glnS (Glutamine--tRNA ligase) in Clostridioides difficile [Q188C8]

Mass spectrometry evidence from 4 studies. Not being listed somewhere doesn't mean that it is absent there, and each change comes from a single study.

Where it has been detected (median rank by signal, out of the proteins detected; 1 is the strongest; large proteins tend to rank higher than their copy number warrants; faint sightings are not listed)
  spores [no. 160 of 1100 (1 study)]
  cultured cells (Clostridioides difficile with Agathobacter rectalis) [no. 260 of 1700 (1 study)]
  cultured cells [no. 330 of 1600 (3 studies, 210 to 370)]